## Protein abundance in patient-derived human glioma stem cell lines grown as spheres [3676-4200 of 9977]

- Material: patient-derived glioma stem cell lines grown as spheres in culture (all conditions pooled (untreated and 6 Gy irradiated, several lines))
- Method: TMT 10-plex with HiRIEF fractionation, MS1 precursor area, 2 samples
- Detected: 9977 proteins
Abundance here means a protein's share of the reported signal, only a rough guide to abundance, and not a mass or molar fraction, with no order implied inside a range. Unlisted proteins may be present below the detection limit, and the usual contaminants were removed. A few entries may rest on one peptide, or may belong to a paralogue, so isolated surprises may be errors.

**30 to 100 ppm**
gene	name
AARS2	Alanine--tRNA ligase, mitochondrial
AATF	Protein AATF
ABCB6	ATP-binding cassette sub-family B member 6
ABRAXAS2	BRISC complex subunit Abraxas 2
ACSF3	Malonate--CoA ligase ACSF3, mitochondrial
ACSS1	Acetyl-coenzyme A synthetase 2-like, mitochondrial
ACSS3	Acyl-CoA synthetase short-chain family member 3, mitochondrial
ADD2	Beta-adducin
ADGRL3	Adhesion G protein-coupled receptor L3
ADH4	All-trans-retinol dehydrogenase [NAD(+)] ADH4
AGL	Glycogen debranching enzyme
AGPAT4	1-acyl-sn-glycerol-3-phosphate acyltransferase delta
AIDA	Axin interactor, dorsalization-associated protein
AKT1S1	Proline-rich AKT1 substrate 1
ALDH5A1	Succinate-semialdehyde dehydrogenase, mitochondrial
ALG9	Alpha-1,2-mannosyltransferase ALG9
ALKBH4	Alpha-ketoglutarate-dependent dioxygenase alkB homolog 4
ANPEP	Aminopeptidase N
ANTXR2	Anthrax toxin receptor 2
AP5M1	AP-5 complex subunit mu-1
APOBEC3B	DNA dC->dU-editing enzyme APOBEC-3B
ARFGEF1	Brefeldin A-inhibited guanine nucleotide-exchange protein 1
ARHGAP17	Rho GTPase-activating protein 17
ARHGEF40	Rho guanine nucleotide exchange factor 40
ARHGEF6	Rho guanine nucleotide exchange factor 6
ARID2	AT-rich interactive domain-containing protein 2
ARIH2	E3 ubiquitin-protein ligase ARIH2
ARL6IP4	ADP-ribosylation factor-like protein 6-interacting protein 4
ARMC1	Armadillo repeat-containing protein 1
ARMC8	Armadillo repeat-containing protein 8
ARMCX3	Armadillo repeat-containing X-linked protein 3
ASAP1	Arf-GAP with SH3 domain, ANK repeat and PH domain-containing protein 1
ASCC1	Activating signal cointegrator 1 complex subunit 1
ASXL2	Putative Polycomb group protein ASXL2
ATP11A	Phospholipid-transporting ATPase IH
ATP2B4	Plasma membrane calcium-transporting ATPase 4
ATP6AP1	V-type proton ATPase subunit S1
AUH	Methylglutaconyl-CoA hydratase, mitochondrial
AUP1	Lipid droplet-regulating VLDL assembly factor AUP1
AZI2	5-azacytidine-induced protein 2
B3GAT3	Galactosylgalactosylxylosylprotein 3-beta-glucuronosyltransferase 3
BAALC	Brain and acute leukemia cytoplasmic protein
BCAR1	Breast cancer anti-estrogen resistance protein 1
BCCIP	BRCA2 and CDKN1A-interacting protein
BLTP3B	Bridge-like lipid transfer protein family member 3B
BOD1	Biorientation of chromosomes in cell division protein 1
BOLA3	BolA-like protein 3
BORCS7	BLOC-1-related complex subunit 7
BPGM	Bisphosphoglycerate mutase
BPHL	Serine hydrolase BPHL
BUD13	BUD13 homolog
C12orf57	Protein C10
CADM1	Cell adhesion molecule 1
CAPN7	Calpain-7
CASKIN2	Caskin-2
CASP1	Caspase-1
CASP6	Caspase-6
CASTOR2	Cytosolic arginine sensor for mTORC1 subunit 2
CCDC93	Coiled-coil domain-containing protein 93
CCNYL1	Cyclin-Y-like protein 1
CCS	Copper chaperone for superoxide dismutase
CCZ1B	Vacuolar fusion protein CCZ1 homolog B
CDC16	Cell division cycle protein 16 homolog
CDC42EP3	Cdc42 effector protein 3
CDK5RAP2	CDK5 regulatory subunit-associated protein 2
CDKN2A	Cyclin-dependent kinase inhibitor 2A
CDR2L	Cerebellar degeneration-related protein 2-like
CEP41	Centrosomal protein of 41 kDa
CEP97	Centrosomal protein of 97 kDa
CERS1	Ceramide synthase 1
CHERP	Calcium homeostasis endoplasmic reticulum protein
CHM	Rab proteins geranylgeranyltransferase component A 1
CHMP5	Charged multivesicular body protein 5
CHSY3	Chondroitin sulfate synthase 3
CIAO1	Probable cytosolic iron-sulfur protein assembly protein CIAO1
CLGN	Calmegin
CNKSR2	Connector enhancer of kinase suppressor of ras 2
COG6	Conserved oligomeric Golgi complex subunit 6
COMMD1	COMM domain-containing protein 1
CPNE2	Copine-2
CRIP1	Cysteine-rich protein 1
CRLF3	Cytokine receptor-like factor 3
CRY1	Cryptochrome-1
CRYZL1	Quinone oxidoreductase-like protein 1
CST3	Cystatin-C
CTBP1	C-terminal-binding protein 1
CTCF	Transcriptional repressor CTCF
CTDP1	RNA polymerase II subunit A C-terminal domain phosphatase
CUSTOS	Protein CUSTOS
CXADR	Coxsackievirus and adenovirus receptor
CYP27A1	Sterol 26-hydroxylase, mitochondrial
DAZAP1	DAZ-associated protein 1
DCAKD	Dephospho-CoA kinase domain-containing protein
DCP1A	mRNA-decapping enzyme 1A
DCTD	Deoxycytidylate deaminase
DDI2	Protein DDI1 homolog 2
DDX49	Probable ATP-dependent RNA helicase DDX49
DGKA	Diacylglycerol kinase alpha
DGKZ	Diacylglycerol kinase zeta
DHTKD1	2-oxoadipate dehydrogenase complex component E1
DMAC2L	ATP synthase subunit s, mitochondrial
DMAP1	DNA methyltransferase 1-associated protein 1
DNAJB2	DnaJ homolog subfamily B member 2
DNM3	Dynamin-3
DNMT3A	DNA (cytosine-5)-methyltransferase 3A
DNPH1	5-hydroxymethyl-dUMP N-hydrolase
DOCK4	Dedicator of cytokinesis protein 4
DPP7	Dipeptidyl peptidase 2
DSN1	Kinetochore-associated protein DSN1 homolog
DSTYK	Dual serine/threonine and tyrosine protein kinase
DTX3L	E3 ubiquitin-protein ligase DTX3L
DUSP12	Dual specificity protein phosphatase 12
DYNC1I2	Cytoplasmic dynein 1 intermediate chain 2
DYNLT1	Dynein light chain Tctex-type 1
DYRK1A	Dual specificity tyrosine-phosphorylation-regulated kinase 1A
ECE1	Endothelin-converting enzyme 1
EDEM3	ER degradation-enhancing alpha-mannosidase-like protein 3
EDRF1	Erythroid differentiation-related factor 1
EGLN1	Egl nine homolog 1
EIF1AD	Probable RNA-binding protein EIF1AD
EIF4E2	Eukaryotic translation initiation factor 4E type 2
EIF4EBP1	Eukaryotic translation initiation factor 4E-binding protein 1
EIF4H	Eukaryotic translation initiation factor 4H
EIF5A2	Eukaryotic translation initiation factor 5A-2
EIPR1	EARP and GARP complex-interacting protein 1
ELP2	Elongator complex protein 2
ELP3	Elongator complex protein 3
EMC2	ER membrane protein complex subunit 2
EPC1	Enhancer of polycomb homolog 1
EPDR1	Mammalian ependymin-related protein 1
EPHB3	Ephrin type-B receptor 3
ERAL1	GTPase Era, mitochondrial
ERI3	ERI1 exoribonuclease 3
ETFDH	Electron transfer flavoprotein-ubiquinone oxidoreductase, mitochondrial
EXOG	Nuclease EXOG, mitochondrial
EXOSC5	Exosome complex component RRP46
FAM120C	Constitutive coactivator of PPAR-gamma-like protein 2
FAM184B	Protein FAM184B
FAM234A	Protein FAM234A
FAM8A1	Protein FAM8A1
FANCD2	Fanconi anemia group D2 protein
FASTKD2	FAST kinase domain-containing protein 2, mitochondrial
FBP1	Fructose-1,6-bisphosphatase 1
FBP2	Fructose-1,6-bisphosphatase isozyme 2
FGF2	Fibroblast growth factor 2
FMC1	Protein FMC1 homolog
FNTA	Protein farnesyltransferase/geranylgeranyltransferase type-1 subunit alpha
FOXK1	Forkhead box protein K1
FOXRED1	FAD-dependent oxidoreductase domain-containing protein 1
FSD1	Fibronectin type III and SPRY domain-containing protein 1
FXYD6	FXYD domain-containing ion transport regulator 6
FYTTD1	UAP56-interacting factor
GALNT1	Polypeptide N-acetylgalactosaminyltransferase 1
GALNT7	N-acetylgalactosaminyltransferase 7
GATB	Glutamyl-tRNA(Gln) amidotransferase subunit B, mitochondrial
GATM	Glycine amidinotransferase, mitochondrial
GEMIN2	Gem-associated protein 2
GGA1	ADP-ribosylation factor-binding protein GGA1
GGPS1	Geranylgeranyl pyrophosphate synthase
GINS3	DNA replication complex GINS protein PSF3
GMNN	Geminin
GNL3L	Guanine nucleotide-binding protein-like 3-like protein
GOLGA5	Golgin subfamily A member 5
GOLM2	Protein GOLM2
GOSR1	Golgi SNAP receptor complex member 1
GPAA1	GPI-anchor transamidase component GPAA1
GPATCH11	G patch domain-containing protein 11
GPATCH8	G patch domain-containing protein 8
GPC6	Glypican-6
GPN1	GPN-loop GTPase 1
GPR107	Protein GPR107
GPSM2	G-protein-signaling modulator 2
GTF2B	Transcription initiation factor IIB
GTF2E1	General transcription factor IIE subunit 1
GTF2H1	General transcription factor IIH subunit 1
H6PD	GDH/6PGL endoplasmic bifunctional protein
HACD2	Very-long-chain (3R)-3-hydroxyacyl-CoA dehydratase 2
HAUS2	HAUS augmin-like complex subunit 2
HEY1	Hairy/enhancer-of-split related with YRPW motif protein 1
HIRIP3	HIRA-interacting protein 3
HJURP	Holliday junction recognition protein
HLA-DRB1	HLA class II histocompatibility antigen, DRB1 beta chain
HLCS	Biotin--protein ligase
HLTF	Helicase-like transcription factor
HMGCL	Hydroxymethylglutaryl-CoA lyase, mitochondrial
HMGN5	High mobility group nucleosome-binding domain-containing protein 5
HOMER1	Homer protein homolog 1
HPF1	Histone PARylation factor 1
HRAS	GTPase HRas
HSDL1	Inactive hydroxysteroid dehydrogenase-like protein 1
HSPA12A	Heat shock 70 kDa protein 12A
HTATIP2	Protein HTATIP2
HTRA1	Serine protease HTRA1
IAH1	Isoamyl acetate-hydrolyzing esterase 1 homolog
ICAM5	Intercellular adhesion molecule 5
ID4	DNA-binding protein inhibitor ID-4
IFT27	Intraflagellar transport protein 27 homolog
INTS13	Integrator complex subunit 13
INTS14	Integrator complex subunit 14
INTS9	Integrator complex subunit 9
IPP	Actin-binding protein IPP
ISCA1	Iron-sulfur cluster assembly 1 homolog, mitochondrial
ISOC1	Isochorismatase domain-containing protein 1
ITCH	E3 ubiquitin-protein ligase Itchy homolog
ITPRIP	Inositol 1,4,5-trisphosphate receptor-interacting protein
JMJD1C	Probable JmjC domain-containing histone demethylation protein 2C
KBTBD2	Kelch repeat and BTB domain-containing protein 2
KDM2A	Lysine-specific demethylase 2A
KIAA0319L	Dyslexia-associated protein KIAA0319-like protein
KIAA1671	Uncharacterized protein KIAA1671
KIF14	Kinesin-like protein KIF14
KIF20B	Kinesin-like protein KIF20B
KIFC1	Kinesin-like protein KIFC1
KIN	DNA/RNA-binding protein KIN17
KLHL22	Kelch-like protein 22
KMT2D	Histone-lysine N-methyltransferase 2D
KRI1	Protein KRI1 homolog
L3HYPDH	Trans-3-hydroxy-L-proline dehydratase
L3MBTL3	Lethal(3)malignant brain tumor-like protein 3
LCMT2	tRNA wybutosine-synthesizing protein 4
LENG8	Leukocyte receptor cluster member 8
LGMN	Legumain
LIG1	DNA ligase 1
LIMCH1	LIM and calponin homology domains-containing protein 1
LIN54	Protein lin-54 homolog
LLPH	Protein LLP homolog
LMBR1	Limb region 1 protein homolog
LRCH4	Leucine-rich repeat and calponin homology domain-containing protein 4
LRRC4B	Leucine-rich repeat-containing protein 4B
LRRC8A	Volume-regulated anion channel subunit LRRC8A
LRSAM1	E3 ubiquitin-protein ligase LRSAM1
LSG1	Large subunit GTPase 1 homolog
LSM5	U6 snRNA-associated Sm-like protein LSm5
LSM6	U6 snRNA-associated Sm-like protein LSm6
LTN1	E3 ubiquitin-protein ligase listerin
LZTS1	Leucine zipper putative tumor suppressor 1
MACO1	Macoilin
MAD2L2	Mitotic spindle assembly checkpoint protein MAD2B
MAGED1	Melanoma-associated antigen D1
MAGT1	Dolichyl-diphosphooligosaccharide--protein glycosyltransferase subunit MAGT1
MAN1A2	Mannosyl-oligosaccharide 1,2-alpha-mannosidase IB
MASTL	Serine/threonine-protein kinase greatwall
MBD2	Methyl-CpG-binding domain protein 2
MBNL1	Muscleblind-like protein 1
MED1	Mediator of RNA polymerase II transcription subunit 1
MED4	Mediator of RNA polymerase II transcription subunit 4
MEMO1	Protein MEMO1
METAP1	Methionine aminopeptidase 1
MFGE8	Lactadherin
MICU1	Calcium uptake protein 1, mitochondrial
MICU2	Calcium uptake protein 2, mitochondrial
MIER1	Mesoderm induction early response protein 1
MIF	Macrophage migration inhibitory factor
MKRN2	E3 ubiquitin-protein ligase makorin-2
MLLT1	Protein ENL
MLLT11	Protein AF1q
MMP16	Matrix metalloproteinase-16
MORF4L2	Mortality factor 4-like protein 2
MOSPD2	Motile sperm domain-containing protein 2
MPZ	Myelin protein P0
MRM1	rRNA methyltransferase 1, mitochondrial
MRPL10	Large ribosomal subunit protein uL10m
MRPL27	Large ribosomal subunit protein bL27m
MRPL38	Large ribosomal subunit protein mL38
MRPL45	Large ribosomal subunit protein mL45
MRPL57	Large ribosomal subunit protein mL63
MRPL58	Large ribosomal subunit protein mL62
MRPS14	Small ribosomal subunit protein uS14m
MRPS28	Small ribosomal subunit protein bS1m
MTA3	Metastasis-associated protein MTA3
MTARC2	Mitochondrial amidoxime reducing component 2
MTCH1	Mitochondrial carrier homolog 1
MTERF4	Transcription termination factor 4, mitochondrial
MTFR1L	Mitochondrial fission regulator 1-like
MTMR1	Phosphatidylinositol-3-phosphate phosphatase MTMR1
MTMR6	Phosphatidylinositol-3,5-bisphosphate 3-phosphatase MTMR6
MTX3	Metaxin-3
MYLK	Myosin light chain kinase, smooth muscle
MYSM1	Deubiquitinase MYSM1
NAA38	N-alpha-acetyltransferase 38, NatC auxiliary subunit
NAA40	N-alpha-acetyltransferase 40
NACAD	NAC-alpha domain-containing protein 1
NAXD	ATP-dependent (S)-NAD(P)H-hydrate dehydratase
NCBP3	Nuclear cap-binding protein subunit 3
NCOR1	Nuclear receptor corepressor 1
NDUFA4L2	NADH dehydrogenase [ubiquinone] 1 alpha subcomplex subunit 4-like 2
NDUFAF1	Complex I intermediate-associated protein 30, mitochondrial
NDUFS7	NADH dehydrogenase [ubiquinone] iron-sulfur protein 7, mitochondrial
NECAP2	Adaptin ear-binding coat-associated protein 2
NELFCD	Negative elongation factor C/D
NEO1	Neogenin
NFIX	Nuclear factor 1 X-type
NFS1	Cysteine desulfurase
NIT1	Deaminated glutathione amidase
NLGN3	Neuroligin-3
NME3	Nucleoside diphosphate kinase 3
NNMT	Nicotinamide N-methyltransferase
NOB1	RNA-binding protein NOB1
NOC4L	Nucleolar complex protein 4 homolog
NOL10	Nucleolar protein 10
NOL7	U3 small nucleolar RNA-associated protein NOL7
NOL9	Polynucleotide 5'-hydroxyl-kinase NOL9
NOS1AP	Carboxyl-terminal PDZ ligand of neuronal nitric oxide synthase protein
NOTCH1	Neurogenic locus notch homolog protein 1
NT5DC1	5'-nucleotidase domain-containing protein 1
NUP107	Nuclear pore complex protein Nup107
NUP37	Nucleoporin Nup37
OBSL1	Obscurin-like protein 1
ODR4	Protein odr-4 homolog
OLIG2	Oligodendrocyte transcription factor 2
ORC4	Origin recognition complex subunit 4
ORC5	Origin recognition complex subunit 5
ORMDL2	ORM1-like protein 2
OSTF1	Osteoclast-stimulating factor 1
OTC	Ornithine transcarbamylase, mitochondrial
OTUD7B	OTU domain-containing protein 7B
PACS1	Phosphofurin acidic cluster sorting protein 1
PACSIN3	Protein kinase C and casein kinase substrate in neurons protein 3
PCBD1	Pterin-4-alpha-carbinolamine dehydratase
PCCB	Propionyl-CoA carboxylase beta chain, mitochondrial
PCDHGC3	Protocadherin gamma-C3
PDLIM3	PDZ and LIM domain protein 3
PDPR	Pyruvate dehydrogenase phosphatase regulatory subunit, mitochondrial
PDXK	Pyridoxal kinase
PHF8	Histone lysine demethylase PHF8
PHIP	PH-interacting protein
PHPT1	14 kDa phosphohistidine phosphatase
PI4KA	Phosphatidylinositol 4-kinase alpha
PIGW	Glucosaminyl-phosphatidylinositol-acyltransferase PIGW
PIPOX	Peroxisomal sarcosine oxidase
PJA2	E3 ubiquitin-protein ligase Praja-2
PLBD2	Putative phospholipase B-like 2
PLCB1	1-phosphatidylinositol 4,5-bisphosphate phosphodiesterase beta-1
PLEKHA2	Pleckstrin homology domain-containing family A member 2
PLS1	Plastin-1
PLXNA1	Plexin-A1
PNISR	Arginine/serine-rich protein PNISR
POFUT1	GDP-fucose protein O-fucosyltransferase 1
POGLUT1	Protein O-glucosyltransferase 1
POLR1B	DNA-directed RNA polymerase I subunit RPA2
POLR2D	DNA-directed RNA polymerase II subunit RPB4
POLR2G	DNA-directed RNA polymerase II subunit RPB7
POM121	Nuclear envelope pore membrane protein POM 121
POP7	Ribonuclease P protein subunit p20
PPIG	Peptidyl-prolyl cis-trans isomerase G
PPM1F	Protein phosphatase 1F
PPP1R2	Protein phosphatase inhibitor 2
PPP1R37	Protein phosphatase 1 regulatory subunit 37
PRKAA1	5'-AMP-activated protein kinase catalytic subunit alpha-1
PRKAG1	5'-AMP-activated protein kinase subunit gamma-1
PRNP	Major prion protein
PRPF38A	Pre-mRNA-splicing factor 38A
PRTFDC1	Phosphoribosyltransferase domain-containing protein 1
PSD3	PH and SEC7 domain-containing protein 3
PTBP2	Polypyrimidine tract-binding protein 2
PTPN14	Tyrosine-protein phosphatase non-receptor type 14
PTPRJ	Receptor-type tyrosine-protein phosphatase eta
PYCR3	Pyrroline-5-carboxylate reductase 3
PYURF	Protein preY, mitochondrial
R3HDM1	R3H domain-containing protein 1
RAB22A	Ras-related protein Rab-22A
RAB27B	Ras-related protein Rab-27B
RAB3IP	Rab-3A-interacting protein
RAB4B	Ras-related protein Rab-4B
RAB5IF	GEL complex subunit OPTI
RAB9A	Ras-related protein Rab-9A
RABAC1	Prenylated Rab acceptor protein 1
RABEPK	Rab9 effector protein with kelch motifs
RABGEF1	Rab5 GDP/GTP exchange factor
RABGGTA	Geranylgeranyl transferase type-2 subunit alpha
RABL3	Rab-like protein 3
RAD54L2	Helicase ARIP4
RAP1GAP	Rap1 GTPase-activating protein 1
RBM33	RNA-binding protein 33
RBM5	RNA-binding protein 5
RCL1	RNA 3'-terminal phosphate cyclase-like protein
RCOR1	REST corepressor 1
REEP4	Receptor expression-enhancing protein 4
RGL2	Ral guanine nucleotide dissociation stimulator-like 2
RGS6	Regulator of G-protein signaling 6
RHOB	Rho-related GTP-binding protein RhoB
RILPL1	RILP-like protein 1
RINT1	RAD50-interacting protein 1
RPS26	Small ribosomal subunit protein eS26
RPS6KB1	Ribosomal protein S6 kinase beta-1
RRAS	Ras-related protein R-Ras
RSBN1L	Lysine-specific demethylase RSBN1L
RTCA	RNA 3'-terminal phosphate cyclase
RWDD1	RWD domain-containing protein 1
SASH1	SAM and SH3 domain-containing protein 1
SBNO1	Protein strawberry notch homolog 1
SCAF4	SR-related and CTD-associated factor 4
SCAPER	S phase cyclin A-associated protein in the endoplasmic reticulum
SCFD2	Sec1 family domain-containing protein 2
SDF2L1	Stromal cell-derived factor 2-like protein 1
SEC14L1	SEC14-like protein 1
SELENOF	Selenoprotein F
SELENOT	Thioredoxin reductase-like selenoprotein T
SEMA6D	Semaphorin-6D
SENP5	Sentrin-specific protease 5
SERPINA3	Alpha-1-antichymotrypsin
SERPINI1	Neuroserpin
SETD3	Actin-histidine N-methyltransferase
SETDB1	Histone-lysine N-methyltransferase SETDB1
SHPK	Sedoheptulokinase
SIK2	Serine/threonine-protein kinase SIK2
SIL1	Nucleotide exchange factor SIL1
SIRPB1	Signal-regulatory protein beta-1
SLAIN2	SLAIN motif-containing protein 2
SLC15A4	Solute carrier family 15 member 4
SLC25A22	Mitochondrial glutamate carrier 1
SLC27A4	Long-chain fatty acid transport protein 4
SLC29A1	Equilibrative nucleoside transporter 1
SLC2A3	Solute carrier family 2, facilitated glucose transporter member 3
SMARCA4	SWI/SNF-related matrix-associated actin-dependent regulator of chromatin subfamily A member 4
SMARCB1	SWI/SNF-related matrix-associated actin-dependent regulator of chromatin subfamily B member 1
SMARCC2	SWI/SNF complex subunit SMARCC2
SMC5	Structural maintenance of chromosomes protein 5
SMIM20	Small integral membrane protein 20
SNAP47	Synaptosomal-associated protein 47
SNAPIN	SNARE-associated protein Snapin
SNUPN	Snurportin-1
SNX30	Sorting nexin-30
SON	Protein SON
SOX8	Transcription factor SOX-8
SPATS2L	SPATS2-like protein
SPC25	Kinetochore protein Spc25
SPIN1	Spindlin-1
SSU72	RNA polymerase II subunit A C-terminal domain phosphatase SSU72
STAG2	Cohesin subunit SA-2
STEEP1	STING ER exit protein
STK4	Serine/threonine-protein kinase 4
STRIP1	Striatin-interacting protein 1
STX1B	Syntaxin-1B
SUGP1	SURP and G-patch domain-containing protein 1
SULT1A1	Sulfotransferase 1A1
SUPV3L1	ATP-dependent RNA helicase SUPV3L1, mitochondrial
SURF4	Surfeit locus protein 4
SUZ12	Polycomb protein SUZ12
SVIP	Small VCP/p97-interacting protein
SYNRG	Synergin gamma
SZRD1	SUZ RNA-binding domain-containing
TAF6	Transcription initiation factor TFIID subunit 6
TBC1D13	TBC1 domain family member 13
TBC1D23	TBC1 domain family member 23
TBC1D31	TBC1 domain family member 31
TCF25	Ribosome quality control complex subunit TCF25
TCOF1	Treacle protein
TCP11L1	T-complex protein 11-like protein 1
TELO2	Telomere length regulation protein TEL2 homolog
TERF2	Telomeric repeat-binding factor 2
TEX264	Testis-expressed protein 264
THAP11	THAP domain-containing protein 11
THOC7	THO complex subunit 7
TIMM23	Mitochondrial import inner membrane translocase subunit Tim23
TIMM9	Mitochondrial import inner membrane translocase subunit Tim9
TIMP2	Metalloproteinase inhibitor 2
TIMP3	Metalloproteinase inhibitor 3
TJP1	Tight junction protein 1
TLN2	Talin-2
TMCC3	Transmembrane and coiled-coil domain protein 3
TMED8	Protein TMED8
TMEM126A	Transmembrane protein 126A
TMEM131	Transmembrane protein 131
TMEM165	Putative divalent cation/proton antiporter TMEM165
TMEM35A	Novel acetylcholine receptor chaperone
TMEM63B	Mechanosensitive cation channel TMEM63B
TMEM87A	Transmembrane protein 87A
TMT1A	Thiol S-methyltransferase TMT1A
TOM1L2	TOM1-like protein 2
TOX4	TOX high mobility group box family member 4
TRAFD1	TRAF-type zinc finger domain-containing protein 1
TRIM13	E3 ubiquitin-protein ligase TRIM13
TRIM56	E3 ubiquitin-protein ligase TRIM56
TRIOBP	TRIO and F-actin-binding protein
TRMT11	tRNA (guanine(10)-N(2))-methyltransferase TRMT11
TRMT1L	tRNA (guanine(27)-N(2))-dimethyltransferase
TSC2	Tuberin
TSC22D4	TSC22 domain family protein 4
TSR1	Pre-rRNA-processing protein TSR1 homolog
TTC5	Tetratricopeptide repeat protein 5
TUFT1	Tuftelin
TXLNG	Gamma-taxilin
TXNL4A	Thioredoxin-like protein 4A
UBE2C	Ubiquitin-conjugating enzyme E2 C
UBE2J1	Ubiquitin-conjugating enzyme E2 J1
UBE2T	Ubiquitin-conjugating enzyme E2 T
UBR7	Putative E3 ubiquitin-protein ligase UBR7
UBTD2	Ubiquitin domain-containing protein 2
UBTF	Nucleolar transcription factor 1
UCKL1	Uridine-cytidine kinase-like 1
UQCC1	Ubiquinol-cytochrome c reductase complex assembly factor 1
USP3	Ubiquitin carboxyl-terminal hydrolase 3
UTP23	rRNA-processing protein UTP23 homolog
UTP3	Something about silencing protein 10
VANGL2	Vang-like protein 2
VAT1L	Synaptic vesicle membrane protein VAT-1 homolog-like
VCPIP1	Deubiquitinating protein VCPIP1
VMA21	Vacuolar ATPase assembly integral membrane protein VMA21
VPS13A	Intermembrane lipid transfer protein VPS13A
VPS37A	Vacuolar protein sorting-associated protein 37A
WASF1	Actin-binding protein WASF1
WBP4	WW domain-binding protein 4
WDFY3	WD repeat and FYVE domain-containing protein 3
WDR26	WD repeat-containing protein 26
WDR4	tRNA (guanine-N(7)-)-methyltransferase non-catalytic subunit WDR4
WDR45B	WD repeat domain phosphoinositide-interacting protein 3
WIPF1	WAS/WASL-interacting protein family member 1
WWTR1	WW domain-containing transcription regulator protein 1
XPO4	Exportin-4
XXYLT1	Xyloside xylosyltransferase 1
YBX3	Y-box-binding protein 3
YEATS4	YEATS domain-containing protein 4
YLPM1	YLP motif-containing protein 1
YTHDF1	YTH domain-containing family protein 1
ZC3HC1	Zinc finger C3HC-type protein 1
ZCCHC24	Zinc finger CCHC domain-containing protein 24
ZKSCAN1	Zinc finger protein with KRAB and SCAN domains 1
ZMAT2	Zinc finger matrin-type protein 2
ZMYM2	Zinc finger MYM-type protein 2
ZNF207	BUB3-interacting and GLEBS motif-containing protein ZNF207
ZNF318	Zinc finger protein 318
ZNF48	Zinc finger protein 48
ZNF629	Zinc finger protein 629
ZSWIM8	Zinc finger SWIM domain-containing protein 8